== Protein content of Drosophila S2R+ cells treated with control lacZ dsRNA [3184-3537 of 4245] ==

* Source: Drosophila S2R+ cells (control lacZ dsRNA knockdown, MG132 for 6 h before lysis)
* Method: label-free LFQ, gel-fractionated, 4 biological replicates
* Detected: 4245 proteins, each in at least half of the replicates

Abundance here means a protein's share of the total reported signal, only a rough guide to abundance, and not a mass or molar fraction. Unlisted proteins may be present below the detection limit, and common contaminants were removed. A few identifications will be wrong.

Gene name	Protein	Abundance (ppm)	Detected in
Tango2	Transport and Golgi organization protein 2	12	4/4
Dmel\CG7453	Uncharacterized protein	12	4/4
Pgant3	Polypeptide N-acetylgalactosaminyltransferase 3	12	4/4
Taf4	Transcription initiation factor TFIID subunit 4	12	4/4
cv-d	Crossveinless d	12	4/4
Csl4	Csl4	12	4/4
MAN1	Inner nuclear membrane protein Man1	12	4/4
Nemp	Nuclear envelope integral membrane protein	12	4/4
tub	Protein Tube	12	4/4
Tfb1	General transcription factor IIH subunit 1	12	4/4
CG14562	Uncharacterized protein, isoform A	12	4/4
spas	Spastin	12	4/4
Dmel\CG7706	FHA domain-containing protein	12	4/4
feo	Fascetto	12	4/4
nbs	Nibrin	12	4/4
plum	MIP08606p	12	4/4
thoc6	THO complex subunit 6	12	4/4
cup	Protein cup	12	4/4
sky	GTPase-activating protein skywalker	12	4/4
bchs	Blue cheese	12	4/4
mIF3	IP07950p	12	4/4
Dmel\CG7011	Endoplasmic reticulum-Golgi intermediate compartment protein 3	12	4/4
bun	Protein bunched, class 2/F/G isoform	12	4/4
Dbct	Dihydrolipoamide acetyltransferase component of pyruvate dehydrogenase complex	12	4/4
Dmel\CG15211	RE01453p	12	4/4
CG8202	VPS35 endosomal protein sorting factor-like	12	4/4
CG13795-RB	Transporter	12	4/4
Mgat1	Alpha1,3-mannose beta1,2-N-acetylglucosaminyltransferase 1	12	4/4
CG8001	CG8001, isoform B	12	4/4
mtTFB2	Dimethyladenosine transferase 2, mitochondrial	12	4/4
SmF	Small nuclear ribonucleoprotein F	12	2/4
Ak3	GTP:AMP phosphotransferase, mitochondrial	12	4/4
Coq4	Ubiquinone biosynthesis protein COQ4 homolog, mitochondrial	12	4/4
BcDNA:RE07994	Nucleolar protein 16	12	4/4
CG5004-RA	CG5004, isoform B	12	4/4
CG14200	Uncharacterized protein, isoform A	12	4/4
Sap130	Sin3A-associated protein 130, isoform F	12	4/4
d4	D4, isoform C	12	4/4
CG9545	Uncharacterized protein, isoform B	12	4/4
PTPMT1	Phosphatidylglycerophosphatase and protein-tyrosine phosphatase 1	12	4/4
crq	Protein croquemort	12	4/4
Dmel\CG31637	LD35051p	12	3/4
heix	UbiA prenyltransferase domain-containing protein 1 homolog	12	4/4
NdufAF4	NADH dehydrogenase [ubiquinone] 1 alpha subcomplex assembly factor 4	12	4/4
mRpS9	Mitochondrial ribosomal protein S9	12	4/4
dgt4	Augmin complex subunit dgt4	12	3/4
Pgant5	Polypeptide N-acetylgalactosaminyltransferase 5	12	4/4
trus	Toys are us	12	4/4
CG3680-RA	HP1 and insulator partner protein 1, isoform D	12	4/4
Dmel\CG10195	RE56218p	12	4/4
l(2)37Cd	Lethal (2) 37Cd	12	4/4
cnk	Connector enhancer of KSR protein CNK	12	4/4
CG14527	Neprilysin-like 20	12	4/4
Ada	Adenosine deaminase-like protein	12	4/4
MetRS-m	Methionine--tRNA ligase, mitochondrial	12	4/4
ND-MLRQ	NADH dehydrogenase (Ubiquinone) MLRQ subunit, isoform A	12	4/4
Dmel\CG8237	LD27256p	12	4/4
sun	Protein stunted	12	4/4
Lsm11	FI05704p	12	4/4
CG14721	Thiamine pyrophosphokinase 1	12	4/4
dSLC5A3	LD47995p	12	4/4
IntS6	Integrator complex subunit 6	12	4/4
CG3500-RA	CG3500, isoform A	12	4/4
mRpS5	Mitochondrial ribosomal protein S5, isoform A	11	4/4
Tango11	Transport and Golgi organization protein 11	11	4/4
CG14803	Protein MMS22-like	11	4/4
Top3alpha	DNA topoisomerase 3-alpha	11	4/4
pita	Zinc finger protein pita	11	4/4
cg	Combgap, isoform F	11	4/4
Cyp12d1-d/Cyp12d1-p	Probable cytochrome P450 12d1 distal, mitochondrial	11	4/4
cue	Protein cueball	11	4/4
CG8478	CG8478, isoform B	11	4/4
RecQ5	DNA helicase RECQE	11	4/4
l(3)neo7	U6 snRNA-associated Sm-like protein LSm8	11	4/4
LTV1	Protein LTV1 homolog	11	4/4
AsnRS-m	asparagine--tRNA ligase	11	4/4
CG6833	CG6833, isoform A	11	4/4
CG10628	GTP-binding protein 10 homolog	11	4/4
Pgant1	Polypeptide N-acetylgalactosaminyltransferase 1	11	4/4
BRWD3	BRWD3	11	4/4
papi	Tudor and KH domain-containing protein homolog	11	4/4
Dmel\CG2063	LP07727p	11	4/4
Cyp9f2	Probable cytochrome P450 9f2	11	3/4
CSN8	COP9 signalosome complex subunit 8	11	4/4
BcDNA:SD21019	Guanine nucleotide-binding protein subunit alpha	11	4/4
Wwox	WW domain-containing oxidoreductase	11	4/4
Mpv17	Mitochondrial inner membrane protein Mpv17	11	4/4
nmd	GH08677p	11	4/4
Ino80	Chromatin-remodeling ATPase INO80	11	4/4
Rnmt	mRNA cap guanine-N(7) methyltransferase	11	4/4
CG15111-RB	Uncharacterized protein, isoform A	11	4/4
CG31915	Glycosyltransferase 25 family member	11	4/4
AIF	Putative apoptosis-inducing factor 1, mitochondrial	11	4/4
Nelf-E	Negative elongation factor E	11	4/4
PGAP1	GPI inositol-deacylase	11	4/4
Dmel\CG12237	LP01149p	11	4/4
Asph	Aspartyl beta-hydroxylase variant 1	11	4/4
CG1847	CG1847, isoform A	11	4/4
CG18661	UPF0585 protein CG18661	11	4/4
Liprin-beta	AT31531p	11	4/4
Br140	Bromodomain-containing protein homolog	11	4/4
frj	Membrane-bound acylglycerophosphatidylinositol O-acyltransferase frj	11	4/4
CG3603	CG3603, isoform A	11	4/4
CG6712	Probable ribosome production factor 1	11	3/4
Dmel\CG11858	Peptidyl-prolyl cis-trans isomerase	11	4/4
csw	Tyrosine-protein phosphatase corkscrew	11	4/4
CG17271-RB	Uncharacterized protein, isoform A	11	4/4
moody	Moody, isoform C	11	4/4
ppan	Protein Peter pan	11	4/4
stc	Protein shuttle craft	11	4/4
CG2224-RA	CG2224, isoform A	11	4/4
ZnT41F	LD05335p	11	4/4
dyn-p25	Dynactin 5, p25 subunit	11	4/4
PNUTS	PNUTS, isoform A	11	4/4
Dmel\CG8607	Uncharacterized protein	11	4/4
RhoGAP71E	Rho GTPase activating protein at 71E, isoform E	11	4/4
CG4593-RA	CG4593, isoform A	11	4/4
CycK	Cyclin K, isoform A	11	3/4
Atu	Another transcription unit protein	11	4/4
rnh1	Ribonuclease H1	11	4/4
pum	Maternal protein pumilio	11	4/4
HSPC300	FI14118p	11	3/4
RpL24-like	Probable ribosome biogenesis protein RLP24	11	4/4
mtTFB1	Dimethyladenosine transferase 1, mitochondrial	11	4/4
CG17141	Mitochondrial ribosome-associated GTPase 1	11	4/4
Trpml	SD02261p	11	3/4
spn-A	DNA repair protein Rad51 homolog	11	4/4
Miro	Mitochondrial Rho GTPase	11	4/4
Pde8	High affinity cAMP-specific and IBMX-insensitive 3',5'-cyclic phosphodiesterase 8	11	4/4
asparagine-synthetase	Asparagine synthetase	11	4/4
Blm	RecQ-like DNA helicase Blm	10	4/4
CG17715	Uncharacterized protein, isoform A	10	4/4
CG14512	UDP-N-acetylglucosamine transferase subunit ALG13	10	4/4
CG5196-RA	Palmitoyltransferase	10	4/4
E(z)	Histone-lysine N-methyltransferase E(z)	10	4/4
raw	Raw, isoform A	10	4/4
mr	Anaphase-promoting complex subunit 2	10	4/4
Amph	Amphiphysin, isoform C	10	4/4
CG30491;CG30495	NADP-retinol dehydrogenase	10	4/4
ubl	Ubiquitin-like protein 5	10	4/4
CG10220	RH47216p	10	3/4
stwl	Stonewall, isoform B	10	4/4
brat	Protein brain tumor	10	4/4
kug	Fat-like cadherin-related tumor suppressor homolog	10	4/4
Lipt2	Putative lipoyltransferase 2, mitochondrial	10	4/4
mRF1	LD18447p	10	4/4
mRpS31	Mitochondrial ribosomal protein S31	10	4/4
rictor	Rapamycin-insensitive companion of Tor, isoform C	10	4/4
CG14438	Small ovary, isoform A	10	4/4
MED16	Mediator of RNA polymerase II transcription subunit 16	10	4/4
mmy	UDP-N-acetylglucosamine diphosphorylase	10	2/4
Ttc19	Tetratricopeptide repeat protein 19 homolog, mitochondrial	10	3/4
mRpS34	Mitochondrial ribosomal protein S34	10	4/4
Dmel\CG12177	RE18811p	10	4/4
WDR79	Telomerase Cajal body protein 1 homolog	10	4/4
abitram	Protein Abitram	10	4/4
l(3)neo18	NADH dehydrogenase (Ubiquinone) SGDH subunit, isoform A	10	4/4
Vps52	Vacuolar protein sorting-associated protein 52 homolog	10	4/4
CG9586	CG9586, isoform B	10	4/4
VhaM9.7-b	V-type proton ATPase subunit	10	3/4
kappaB-Ras	NF-kappa-B inhibitor-interacting Ras-like protein	10	4/4
Caf1-105	Chromatin assembly factor 1, p105 subunit	10	4/4
Hnf4	Transcription factor HNF-4 homolog	10	4/4
CG9332	Glyoxylate reductase/hydroxypyruvate reductase	10	4/4
alpha-Est10	Carboxylic ester hydrolase	10	4/4
Mon1	Vacuolar fusion protein MON1 homolog	10	4/4
spartin	Protein spartin	10	4/4
Ppil4	Peptidyl-prolyl cis-trans isomerase	10	4/4
Mob4	MOB kinase activator-like 4	10	4/4
Smyd4-1	CG1868, isoform B	10	4/4
Su(var)3-3	Possible lysine-specific histone demethylase 1	9.9	4/4
Dmel\CG13124	GH06222p	9.9	3/4
gas	carboxylesterase	9.9	4/4
CG8080	NAD kinase 2, mitochondrial	9.9	4/4
mRpL51	Large ribosomal subunit protein mL51	9.9	4/4
Dmel\CG3071	U3 small nucleolar RNA-associated protein 15 homolog	9.9	4/4
Dmel\CG32278	GH26392p	9.9	4/4
Dysb	Dysbindin protein homolog	9.9	4/4
mRpS17	Mitochondrial ribosomal protein S17	9.9	4/4
D19A	D19A	9.9	4/4
mRpS2	Mitochondrial ribosomal protein S2	9.8	4/4
Ski8	Uncharacterized protein	9.8	4/4
CG8176	CG8176, isoform A	9.8	4/4
CG12010	AAA+ ATPase domain-containing protein	9.8	4/4
Dmel\CG10927	LD07624p	9.8	4/4
Dmel\CG14646	RE35255p	9.8	4/4
Pex16	Peroxisomal membrane protein PEX16	9.8	4/4
CG9641	CG9641, isoform B	9.8	4/4
msl-1	Protein male-specific lethal-1	9.8	4/4
mnb	Serine/threonine-protein kinase minibrain	9.7	4/4
Deaf1	Deformed epidermal autoregulatory factor 1	9.7	4/4
Uaf1	WD repeat-containing protein 48 homolog	9.7	4/4
Reps	Reps, isoform B	9.7	4/4
Sema1b	MIP07328p	9.7	4/4
Unc50	Protein unc-50 homolog	9.7	4/4
Gos28	Golgi SNAP receptor complex member 1	9.7	4/4
alpha-Man-Ib	alpha-1,2-Mannosidase	9.6	4/4
Pih1D1	Pih1D1, isoform D	9.6	4/4
loqs	Protein Loquacious	9.6	4/4
Tmem208	Transmembrane protein 208	9.6	4/4
Adck1	AarF domain-containing kinase 1	9.6	4/4
CG8034	CG8034, isoform B	9.6	4/4
Sr-CI	SR-CI	9.6	4/4
GNBP2	Gram-negative bacteria-binding protein 2	9.6	4/4
Dmel\CG4806	LD27920p	9.5	4/4
Zfrp8	Zinc finger protein RP-8, isoform A	9.5	4/4
EG:22E5.7	GH10944p	9.5	4/4
CG13667	NADPH-dependent diflavin oxidoreductase 1	9.5	4/4
CG6293-RA	CG6293, isoform A	9.5	4/4
RpS19b	Small ribosomal subunit protein eS19B	9.5	4/4
RpL36A	IP17351p	9.5	4/4
PolI	DNA polymerase iota	9.5	4/4
Nbr	Exonuclease mut-7 homolog	9.5	4/4
Dmel\CG3198	RH42690p	9.4	4/4
blue	Bluestreak	9.4	2/4
neb	LP17758p	9.4	4/4
CG10139	Uncharacterized protein, isoform B	9.4	4/4
Cdk2	Cyclin-dependent kinase 2	9.4	3/4
Nxt1	NTF2-related export protein	9.4	4/4
Dmel\CG10809	Ankyrin repeat domain-containing protein 54	9.4	4/4
l(3)72Dn	FI05332p	9.3	4/4
CG5087	CG5087, isoform B	9.3	4/4
Ercc1	DNA excision repair protein ERCC-1	9.3	4/4
CG32581-RA	CG8974, isoform A	9.3	4/4
cm	Carmine, isoform A	9.3	4/4
Cyp4d20	Probable cytochrome P450 4d20	9.2	4/4
CG15766	aralkylamine N-acetyltransferase	9.2	4/4
Tbcc	LD34582p	9.2	4/4
Lamtor3	Ragulator complex protein LAMTOR3 homolog	9.2	4/4
morgue	E2 ubiquitin-conjugating enzyme	9.2	4/4
TfIIFbeta	General transcription factor IIF subunit 2	9.2	4/4
l(3)04053	Lethal (3) 04053	9.2	4/4
Pez	Pez, isoform A	9.2	4/4
CG5995	LD37276p	9.2	3/4
Ets97D	DNA-binding protein Ets97D	9.2	4/4
BP1006	Adenosine 5'-monophosphoramidase HINT3	9.2	4/4
mri	AT10158p	9.2	4/4
Arp8	Actin-related protein 8	9.2	4/4
CG5543	Gastrulation defective protein 1 homolog	9.2	4/4
mRpL40	Mitochondrial ribosomal protein L40	9.1	4/4
mrn	Marionette	9.1	4/4
Dmel\CG15317	IP06839p	9.1	3/4
exd	Homeobox protein extradenticle	9.1	4/4
Ate1	Arginyl-tRNA--protein transferase 1	9.1	4/4
CenB1A	Centaurin beta 1A	9.1	4/4
Pdsw	CG8844 protein	9.1	4/4
CG17734	GEO12665p1	9	4/4
ana3	Protein rotatin homolog	9	4/4
Dmel\CG17982	FI06457p	9	4/4
CG2061	LanC-like protein 3 homolog	9	4/4
WRNexo	3'-5' exonuclease	8.9	4/4
FucT6	Alpha-(1,6)-fucosyltransferase	8.9	4/4
CG9775	CG9775, isoform A	8.9	4/4
ari-1	E3 ubiquitin-protein ligase ariadne-1	8.9	4/4
elav	Protein elav	8.9	4/4
CG9304	CG9304, isoform A	8.9	3/4
Taz	Tafazzin	8.9	4/4
spin	Protein spinster	8.9	4/4
Wrb	AT11343p	8.9	4/4
robo	Roundabout 1, isoform A	8.9	4/4
Wdr92	IP21091p	8.9	4/4
Magi	LD27118p	8.9	4/4
CG12168	Uncharacterized protein, isoform B	8.8	4/4
CG11164	Ribonuclease H2 subunit B	8.8	4/4
Dmel\CG2701	EG:95B7.9 protein	8.8	4/4
Vti1a	LD27967p	8.8	3/4
LD45253	GEO11246p1	8.8	4/4
Flacc	Fl(2)d-associated complex component	8.7	4/4
mRpL37	Large ribosomal subunit protein mL37	8.7	4/4
CG8360	CG8360, isoform A	8.7	4/4
ptip	PAX transcription activation domain interacting protein	8.7	4/4
Ip259	Ribosome biogenesis protein NSA2 homolog	8.7	4/4
Rga	Regulator of gene activity	8.7	4/4
MICU1	Calcium uptake protein 1 homolog, mitochondrial	8.7	4/4
Rich	Guanine nucleotide exchange factor subunit Rich	8.7	4/4
MED4	Mediator of RNA polymerase II transcription subunit 4	8.7	4/4
Ptp69D	Tyrosine-protein phosphatase 69D	8.6	4/4
CG4564	Uncharacterized protein, isoform I	8.6	4/4
CG10237-RC	Uncharacterized protein, isoform A	8.6	4/4
OXA1L	BcDNA.GH02220	8.6	3/4
ValRS-m	CG5660, isoform A	8.6	4/4
Mettl5	rRNA N(6)-adenosine-methyltransferase Mettl5	8.6	4/4
Ppcdc	Phosphopantothenoylcysteine decarboxylase	8.6	4/4
Hmgcl	hydroxymethylglutaryl-CoA lyase	8.5	4/4
PF1	PHD finger protein 12	8.5	4/4
Tl	Protein toll	8.5	4/4
sda	AT30002p	8.5	4/4
CG5447	CG5447, isoform A	8.4	4/4
CG8441	CG8441, isoform A	8.4	4/4
Dmel\CG31937	IP05441p	8.4	4/4
Mocs2B	Molybdopterin synthase catalytic subunit	8.4	4/4
GCC88	GCC88 ortholog	8.4	4/4
shn	Schnurri, isoform A	8.4	4/4
Lar	Tyrosine-protein phosphatase Lar	8.4	4/4
MFS15	Major facilitator superfamily transporter 15, isoform B	8.3	4/4
zfh1	Zinc finger protein 1	8.3	4/4
wde	BcDNA.LD26050	8.3	4/4
Cpes	Ceramide phosphoethanolamine synthase	8.3	4/4
CG42487	Uncharacterized protein	8.2	4/4
CYC4	RING-type E3 ubiquitin transferase	8.2	4/4
Tcs4	Probable tRNA N6-adenosine threonylcarbamoyltransferase, mitochondrial	8.2	4/4
CG1344	CG1344, isoform A	8.2	4/4
Pabp2	Polyadenylate-binding protein 2	8.2	4/4
mRpL9	Large ribosomal subunit protein bL9m	8.1	4/4
rswl	Mitochondrial ribonuclease P protein 1 homolog	8.1	3/4
CG8185	LD40680p	8.1	4/4
CG8134	CG8134, isoform A	8.1	4/4
GATAd	FI19405p1	8.1	4/4
CG5114	CG5114, isoform A	8.1	4/4
barc	Barricade, isoform A	8.1	4/4
Acbp7	LD25952p	8.1	4/4
drosha	Drosha	8.1	4/4
Vps24	GH14561p	8.1	4/4
ptc	Protein patched	8.1	4/4
Dmel\CG8187	LD35843p	8.1	4/4
btz	Barentsz, isoform A	8	4/4
CoVIb	Cytochrome c oxidase subunit 6B, isoform B	8	4/4
ND-B14.5B	NADH dehydrogenase [ubiquinone] 1 subunit C2	8	4/4
Dmel\CG6310	AT03632p	8	4/4
mRpS26	Small ribosomal subunit protein mS26	8	4/4
HDAC6	Histone deacetylase 6, isoform F	8	4/4
Rab21	Rab21, isoform A	8	4/4
CG7083	PHAF1 protein CG7083	8	4/4
Dmel\CG3308	Deoxyribonuclease TATDN1	8	4/4
LanB2	Laminin subunit gamma-1	8	4/4
dgt1	Dim gamma-tubulin 1, isoform B	8	4/4
CG6994	ATP-dependent RNA helicase DDX54	7.9	4/4
CG4887-RA	CG4887, isoform A	7.9	4/4
emei	Emei	7.9	4/4
mdlc	CG4973 protein	7.9	4/4
Syn1	Syntrophin-like 1, isoform E	7.9	4/4
CG14882	Methionine synthase reductase	7.9	3/4
CycH	Cyclin H	7.8	4/4
blow	Blown fuse, isoform B	7.8	2/4
Dmel\CG1105	LD44267p	7.8	4/4
CG33926	Uncharacterized protein, isoform A	7.8	4/4
Grip128	Gamma-tubulin complex component	7.8	4/4
CG1434	CG1434, isoform A	7.8	4/4
ATP7	ATP7, isoform B	7.8	4/4
Dmel\CG11655	RH04535p	7.8	4/4
alpha-Cat	Catenin alpha	7.8	4/4
upSET	UpSET, isoform A	7.7	4/4
Herp	Homocysteine-induced endoplasmic reticulum protein, isoform A	7.7	4/4
Sfmbt	Polycomb protein Sfmbt	7.7	4/4
jigr1	Jing interacting gene regulatory 1, isoform A	7.7	4/4
BI-1	Bax inhibitor 1	7.7	4/4
CG30474	FI04612p	7.7	4/4
yellow-f	L-dopachrome tautomerase yellow-f	7.7	4/4
Fgop2	FGFR1 oncogene partner 2 homolog	7.7	4/4
CG2875-RB	CG2875, isoform A	7.7	4/4
kin17	FI03293p	7.7	4/4
CG17691	2-oxoisovalerate dehydrogenase subunit beta, mitochondrial	7.6	4/4
MED28	Mediator of RNA polymerase II transcription subunit 28	7.6	4/4
EMSY	BRCA2-interacting transcriptional repressor EMSY	7.6	4/4